UTP4 Utp4p in Candida albicans

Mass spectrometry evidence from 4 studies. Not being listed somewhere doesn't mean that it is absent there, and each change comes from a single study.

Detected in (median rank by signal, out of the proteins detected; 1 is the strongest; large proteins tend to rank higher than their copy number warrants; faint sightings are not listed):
- cultured cells	rank 1400 of 3600 (3 studies, 880 to 1500)
- bone marrow-derived macrophages (Mus musculus with Candida albicans)	rank 4300 of 9300 (1 study)

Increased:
- Spider medium vs YNB minimal medium [Candida albicans SC5314 cells]: 3.5-fold (n=4)